Protein content of purified boar sperm cells (rows 1–250 of 1753)

Ejaculated boar sperm were purified on a discontinuous Percoll gradient, pooled, lysed and digested for shotgun proteomics without glycopeptide enrichment. In pigs, seminal plasma proteins such as the spermadhesins (AQN, AWN and PSP family) bind to the sperm surface at ejaculation and remain partly attached after washing.

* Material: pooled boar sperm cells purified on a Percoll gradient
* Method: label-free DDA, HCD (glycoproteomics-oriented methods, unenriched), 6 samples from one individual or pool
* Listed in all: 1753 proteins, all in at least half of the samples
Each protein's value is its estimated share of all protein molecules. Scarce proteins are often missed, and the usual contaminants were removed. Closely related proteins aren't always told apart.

* P24020 – Carbohydrate-binding protein AQN-3 — 70000 ppm
* ODF1 – Outer dense fiber protein 1 — 67000 ppm
* AWN – Spermadhesin AWN — 61000 ppm
* P26461 – Sperm-associated acrosin inhibitor — 43000 ppm
* AKAP4 – A-kinase anchoring protein 4 — 29000 ppm
* AQN-1 – CUB domain-containing protein — 28000 ppm
* GSTM3 – Glutathione S-transferase — 25000 ppm
* PSP-I – Major seminal plasma glycoprotein PSP-I — 22000 ppm
* ACRV1 – Uncharacterized protein — 21000 ppm
* SPACA1 – Sperm acrosome membrane-associated protein 1 — 21000 ppm
* ODF2 – Outer dense fiber of sperm tails 2 — 20000 ppm
* TUBB4B – Tubulin beta chain — 19000 ppm
* PRDX5 – Peroxiredoxin-5 — 18000 ppm
* P80964 – Seminal plasma protein pB1 — 17000 ppm
* CALM3 – Uncharacterized protein — 15000 ppm
* LOC100155138 – Tubulin alpha chain — 13000 ppm
* ACRBP – Acrosin-binding protein — 12000 ppm
* ACR – Acrosin — 12000 ppm
* GPX4 – Phospholipid hydroperoxide glutathione peroxidase — 11000 ppm
* ZPBP – Zona pellucida-binding protein 1 — 10000 ppm
* wga16 – Heparin-binding protein WGA16 — 10000 ppm
* SPACA3 – Sperm acrosome membrane-associated protein 3 — 9300 ppm
* TPI1 – Triosephosphate isomerase — 9000 ppm
* C4H1orf56 – Chromosome 4 C1orf56 homolog — 8200 ppm
* MFGE8 – Lactadherin — 8000 ppm
* LUZP2 – Leucine zipper protein 2 — 7900 ppm
* PEBP4 – Phosphatidylethanolamine-binding protein 4 — 7900 ppm
* GAPDHS – Glyceraldehyde-3-phosphate dehydrogenase — 7300 ppm
* RAB2A – RAB2A, member RAS oncogene family — 7200 ppm
* SPESP1 – Sperm equatorial segment protein 1 — 5900 ppm
* VDAC2 – Non-selective voltage-gated ion channel VDAC2 — 5900 ppm
* SPACA4 – Sperm acrosome associated 4 — 5800 ppm
* TPPP2 – Tubulin polymerization promoting protein family member 2 — 5800 ppm
* ARSA – Arylsulfatase A — 5700 ppm
* IZUMO4 – IZUMO family member 4 — 5300 ppm
* ASRGL1 – Asparaginase-like protein 1 — 5100 ppm
* SPMI – Seminal plasma sperm motility inhibitor — 5000 ppm
* ROPN1 – Ropporin-1B isoform X1 — 4700 ppm
* ATP5F1B – ATP synthase subunit beta — 4600 ppm
* F1SP87 – Uncharacterized protein — 4500 ppm
* VDAC3 – Non-selective voltage-gated ion channel VDAC3 — 4500 ppm
* ATP5F1A – ATP synthase subunit alpha — 4400 ppm
* LOC100517051 – Lysozyme — 4200 ppm
* P35496 – Major seminal plasma glycoprotein PSP-II — 3800 ppm
* AKAP3 – A-kinase (PRKA) anchor protein 3 — 3800 ppm
* ELSPBP1 – Epididymal sperm-binding protein 1 — 3400 ppm
* PRKAR2A – cAMP-dependent protein kinase type II-alpha regulatory subunit — 3200 ppm
* DYNLL1 – Dynein light chain — 3100 ppm
* LOC100516797 – 5'-nucleotidase, cytosolic IB — 2900 ppm
* PGK2 – Phosphoglycerate kinase 2 — 2900 ppm
* IL4I1 – Amine oxidase — 2900 ppm
* IQCN – Uncharacterized protein — 2900 ppm
* LYZL4 – Lysozyme like 4 — 2800 ppm
* ENO1 – 2-phospho-D-glycerate hydro-lyase — 2700 ppm
* FAM71B – Family with sequence similarity 71 member B — 2700 ppm
* SPACA5 – Sperm acrosome associated 5 — 2600 ppm
* HSPA1L – Heat shock 70 kDa protein 1-like — 2600 ppm
* ACTRT2 – Actin related protein T2 — 2500 ppm
* COX6B2 – Cytochrome c oxidase subunit — 2500 ppm
* YWHAZ – 14-3-3 protein zeta/delta — 2500 ppm
* ACE – Angiotensin-converting enzyme — 2400 ppm
* OAZ3 – Uncharacterized protein — 2400 ppm
* P62802 – Histone H4 — 2300 ppm
* MDH2 – Malate dehydrogenase — 2300 ppm
* CABYR – Calcium binding tyrosine phosphorylation regulated — 2300 ppm
* PPP1CC – Serine/threonine-protein phosphatase — 2200 ppm
* PKD2L2 – Polycystin 2 like 2, transient receptor potential cation channel — 2200 ppm
* H2AX – Histone H2A — 2200 ppm
* COX5B – Cytochrome c oxidase subunit 5B, mitochondrial — 2100 ppm, detected in 5 of 6
* C10H9orf24 – Chromosome 10 C9orf24 homolog — 2100 ppm
* DYNLL2 – Dynein light chain — 2100 ppm
* TEX101 – Testis expressed 101 — 2100 ppm
* PGAM2 – Phosphoglycerate mutase — 2100 ppm
* SPINK2 – Serine protease inhibitor Kazal-type 2 isoform 1 — 2000 ppm
* ZPBP2 – Zona pellucida binding protein 2 — 2000 ppm
* CCIN – Calicin — 1900 ppm
* HSPE1 – 10 kDa heat shock protein, mitochondrial — 1900 ppm
* LDHC – L-lactate dehydrogenase C chain — 1900 ppm
* SPATA18 – Mitochondria-eating protein — 1900 ppm
* SMCP – Mitochondrial associated cysteine-rich protein — 1800 ppm
* HSPB9 – Heat shock protein family B (small) member 9 — 1800 ppm
* GSTO2 – Glutathione-dependent dehydroascorbate reductase — 1800 ppm
* CAPZB – F-actin-capping protein subunit beta — 1700 ppm
* SPAM1 – Hyaluronidase — 1700 ppm
* FAM24B – Uncharacterized protein — 1700 ppm
* RAB2B – RAB2B, member RAS oncogene family — 1600 ppm
* MT-CO2 – Cytochrome c oxidase subunit 2 — 1600 ppm
* PTI – BPTI/Kunitz inhibitor domain-containing protein — 1600 ppm
* TEKT5 – Tektin — 1500 ppm
* GLUL – Glutamine synthetase — 1500 ppm
* FN1 – Fibronectin — 1500 ppm
* COX4I1 – Cytochrome c oxidase subunit 4 — 1500 ppm
* ATP5ME – ATP synthase F(0) complex subunit e, mitochondrial — 1500 ppm
* ACO2 – Aconitate hydratase, mitochondrial — 1500 ppm
* SLC2A3 – Solute carrier family 2, facilitated glucose transporter member 3 — 1500 ppm
* PDHB – Pyruvate dehydrogenase E1 component subunit beta — 1400 ppm
* PRSS54 – Serine protease 54 — 1400 ppm
* SLC25A31 – ADP/ATP translocase — 1400 ppm
* LOC102159591 – Leucine-rich repeat-containing protein 37A2 — 1400 ppm
* HSPD1 – 60 kDa chaperonin — 1300 ppm
* H1-3 – Histone H2B — 1300 ppm
* A0A287BD08 – Glycerol kinase — 1300 ppm
* ACTB – Actin, cytoplasmic 1 — 1300 ppm
* COX5A – Cytochrome c oxidase polypeptide Va — 1300 ppm
* CTSF – Cathepsin F — 1300 ppm
* COX6C – Cytochrome c oxidase subunit 6C — 1200 ppm
* TEKT3 – Tektin — 1200 ppm
* CRISP2 – Cysteine-rich secretory protein 2 — 1200 ppm
* SCCPDH – Sacchrp_dh_NADP domain-containing protein — 1200 ppm
* CYCS – Cytochrome c — 1200 ppm
* SOD1 – Superoxide dismutase [Cu-Zn] — 1200 ppm
* ACTL7A – Actin-like protein 7A — 1200 ppm
* H3-3A – Histone H3.3 — 1200 ppm
* GLIPR1L1 – GLIPR1 like 1 — 1200 ppm
* HSP90AA1 – Heat shock protein HSP 90-alpha — 1100 ppm
* AK1 – Adenylate kinase isoenzyme 1 — 1100 ppm
* ATP5PD – ATP synthase subunit d, mitochondrial — 1100 ppm
* PARK7 – Maillard deglycase — 1100 ppm
* C1H15orf48 – Chromosome 1 C15orf48 homolog — 1100 ppm
* PDHA1 – Pyruvate dehydrogenase E1 component subunit alpha, somatic form, mitochondrial — 1100 ppm
* PEBP1 – Uncharacterized protein — 1100 ppm
* TSGA10 – Testis specific 10 — 1000 ppm
* ATP5PO – ATP synthase peripheral stalk subunit OSCP — 1000 ppm
* S100A9 – S100 calcium binding protein A9 — 990 ppm
* CS – Citrate synthase, mitochondrial — 990 ppm
* FNDC8 – Fibronectin type III domain containing 8 — 980 ppm
* A0A287ATC1 – Uncharacterized protein — 970 ppm
* FAM166A – Family with sequence similarity 166 member A — 960 ppm
* GP2 – Glycoprotein 2 — 940 ppm
* TSC22D4 – Uncharacterized protein — 940 ppm
* DYNLRB2 – Dynein light chain roadblock — 910 ppm
* VAPA – VAMP associated protein A — 900 ppm
* PRKAR1A – cAMP-dependent protein kinase type I-alpha regulatory subunit — 900 ppm
* A0A287AV28 – Glycerol-3-phosphate dehydrogenase — 900 ppm
* ATP5F1D – ATP synthase F1 subunit delta — 880 ppm
* DLAT – Acetyltransferase component of pyruvate dehydrogenase complex — 850 ppm
* MTCH2 – Uncharacterized protein — 840 ppm
* ZAN – Zonadhesin — 830 ppm
* C17H20orf106 – Orthologue of H. sapiens chromosome 20 open reading frame 106 (C20orf106) — 810 ppm
* SPA17 – Sperm autoantigenic protein 17 — 810 ppm
* GGH – Folate gamma-glutamyl hydrolase — 790 ppm
* FTMT – Ferritin — 790 ppm
* SPINK13 – Kazal-like domain-containing protein — 780 ppm
* MIF – Macrophage migration inhibitory factor — 770 ppm
* PRKACA – cAMP-dependent protein kinase — 770 ppm
* WFDC10AL – WAP four-disulfide core domain protein 10A — 770 ppm, detected in 5 of 6
* FAM71A – Family with sequence similarity 71 member A — 760 ppm
* LOC100736569 – Membrane cofactor protein — 750 ppm
* ATP5MK – ATP synthase membrane subunit DAPIT — 750 ppm
* CCT3 – T-complex protein 1 subunit gamma — 750 ppm
* CCT8 – CCT-theta — 740 ppm
* HK1 – Hexokinase — 730 ppm
* SPATA32 – Spermatogenesis associated 32 — 720 ppm
* ACTRT3 – Actin-related protein T3 — 720 ppm
* CCT2 – CCT-beta — 710 ppm
* CFAP20 – Cilia-and flagella-associated protein 20 — 710 ppm
* SUCLA2 – Succinate--CoA ligase — 700 ppm
* VCP – 15S Mg(2+)-ATPase p97 subunit — 690 ppm
* IMPA1 – Inositol-1-monophosphatase — 690 ppm
* FHL1 – Four and a half LIM domains 1 — 690 ppm
* CYLC1 – Cylicin 1 — 690 ppm
* SLC25A3 – Phosphate carrier protein, mitochondrial — 680 ppm
* H2AW – Histone H2A — 680 ppm
* ATP5MF – ATP synthase F(0) complex subunit f, mitochondrial — 670 ppm
* TEKT4 – Tektin — 660 ppm
* F1SFT7 – Protein phosphatase inhibitor 2 — 660 ppm
* TFAM – Transcription factor A, mitochondrial — 660 ppm
* TCP1 – CCT-alpha — 660 ppm
* NDUFB3 – Complex I-B12 — 660 ppm
* ATP5MG – ATP synthase subunit — 650 ppm
* C1QBP – Complement component 1 Q subcomponent-binding protein, mitochondrial — 650 ppm
* A0A287AE08 – Disintegrin and metalloproteinase domain-containing protein 9 — 650 ppm
* HADHB – Trifunctional enzyme subunit beta, mitochondrial isoform X1 — 640 ppm
* S100A12 – Protein S100-A12 — 630 ppm
* FKBP4 – Peptidylprolyl isomerase — 610 ppm
* ETFB – Electron transfer flavoprotein subunit beta — 610 ppm
* NDUFAB1 – Acyl carrier protein — 600 ppm
* UQCRC1 – Ubiquinol-cytochrome c reductase core protein 1 — 600 ppm
* CCT5 – CCT-epsilon — 600 ppm
* AKR1B1 – Aldo-keto reductase family 1 member B1 — 580 ppm
* PHB – Prohibitin — 580 ppm
* LOC100519082 – Interferon-induced transmembrane protein 1 — 570 ppm
* ATP5F1C – ATP synthase subunit gamma — 570 ppm
* TEKT2 – Tektin — 570 ppm
* PACRG – Parkin coregulated — 560 ppm
* CYLC2 – Cylicin_N domain-containing protein — 560 ppm
* IDH3A – Isocitrate dehydrogenase — 560 ppm
* SPATC1 – Spermatogenesis and centriole associated 1 — 550 ppm
* TMEM190 – Transmembrane protein 190 — 550 ppm
* SLC25A6 – ADP/ATP translocase — 540 ppm
* HADHA – Trifunctional enzyme subunit alpha, mitochondrial — 540 ppm
* FUNDC2 – FUN14 domain-containing protein 2 — 540 ppm
* BANF1 – BAF nuclear assembly factor 1 — 530 ppm
* LOC100519930 – Histone domain-containing protein — 530 ppm
* CCT7 – T-complex protein 1 subunit eta — 530 ppm
* SYPL1 – MARVEL domain-containing protein — 520 ppm
* F1RM58 – Uncharacterized protein — 520 ppm
* ADCK2 – AarF domain containing kinase 2 — 510 ppm, detected in 5 of 6
* ADAM2 – Disintegrin and metalloproteinase domain-containing protein 2 — 510 ppm
* ODF3 – Outer dense fiber of sperm tails 3 — 510 ppm
* CCT6A – Uncharacterized protein — 500 ppm
* A0A287BM70 – UPAR/Ly6 domain-containing protein — 500 ppm
* ARMC12 – Armadillo repeat containing 12 — 490 ppm
* CD59 – CD59 glycoprotein — 490 ppm
* LAP3 – Cytosol aminopeptidase — 480 ppm
* SDHB – Succinate dehydrogenase [ubiquinone] iron-sulfur subunit, mitochondrial — 480 ppm
* ECHS1 – Enoyl-CoA hydratase, mitochondrial — 480 ppm
* UQCRC2 – Ubiquinol-cytochrome c reductase core protein 2 — 480 ppm
* ATP5PF – ATP synthase-coupling factor 6, mitochondrial — 470 ppm
* TMCO2 – TMCO2 protein — 470 ppm
* NDUFA2 – NADH dehydrogenase [ubiquinone] 1 alpha subcomplex subunit 2 — 470 ppm
* C10orf62 – Uncharacterized protein — 470 ppm
* LY6K – Lymphocyte antigen 6 family member K — 470 ppm
* ANTXRL – VWFA domain-containing protein — 460 ppm
* RSPH9 – Radial spoke head component 9 — 460 ppm
* NDUFS1 – NADH-ubiquinone oxidoreductase 75 kDa subunit, mitochondrial — 460 ppm
* SPACA7 – Uncharacterized protein — 460 ppm
* NME1 – Nucleoside diphosphate kinase — 450 ppm
* BANF2 – BANF family member 2 — 450 ppm
* RRAGC – Uncharacterized protein — 440 ppm
* A0A287AHB7 – Uncharacterized protein — 440 ppm
* PKM – Multifunctional fusion protein — 440 ppm
* CSNK2A1 – Protein kinase domain-containing protein — 430 ppm
* LOC100515049 – Angiotensin-converting enzyme — 420 ppm
* LYPD4 – LY6/PLAUR domain containing 4 — 420 ppm
* SERPINE2 – Serpin family E member 2 — 420 ppm
* PLCZ – 1-phosphatidylinositol 4,5-bisphosphate phosphodiesterase zeta-1 — 420 ppm
* LYPLA1 – Acyl-protein thioesterase 1 isoform 1 — 410 ppm
* HDDC2 – 5-deoxynucleotidase HDDC2 — 410 ppm
* CFAP46 – Cilia and flagella associated protein 46 — 410 ppm
* MPC2 – Mitochondrial pyruvate carrier — 410 ppm
* SPR – Sepiapterin reductase — 410 ppm
* LDHA – L-lactate dehydrogenase — 410 ppm
* THSD8 – Thrombospondin type 1 domain containing 8 — 410 ppm
* ODF3B – Outer dense fiber protein 3B — 400 ppm
* NDUFV2 – NADH dehydrogenase [ubiquinone] flavoprotein 2, mitochondrial — 400 ppm
* HINT3 – Histidine triad nucleotide binding protein 3 — 400 ppm
* UBC – Polyubiquitin-C — 400 ppm
* VAMP3 – Vesicle associated membrane protein 3 — 390 ppm
* CSNK2B – Casein kinase II subunit beta — 390 ppm
* ALDOA – Fructose-bisphosphate aldolase — 390 ppm
* ETFA – Electron transfer flavoprotein subunit alpha — 390 ppm
* RIDA – 2-iminobutanoate/2-iminopropanoate deaminase — 380 ppm
* CCDC136 – Coiled-coil domain containing 136 — 370 ppm
* ACTL7B – Actin-like protein 7B — 370 ppm
* FSCN3 – Fascin — 370 ppm
* TSPAN8 – Tetraspanin — 370 ppm
* DLST – Dihydrolipoyllysine-residue succinyltransferase component of 2-oxoglutarate dehydrogenase complex, mitochondrial — 370 ppm
* PPEF1 – Serine/threonine-protein phosphatase with EF-hands — 370 ppm
* PDZD9 – PDZ domain containing 9 — 370 ppm

Spermadhesins AQN-3, AWN and AQN-1 and the PSP-I glycoprotein rank among the top proteins; these are made by accessory sex glands and coat the sperm surface rather than being synthesised by the sperm. Alongside them sit the flagellar proteins ODF1, ODF2 and AKAP4 and acrosomal proteins including acrosin, ACRBP, SPACA1 and ZPBP. The acrosin inhibitor from seminal plasma also ranks highly, consistent with surface-bound seminal factors.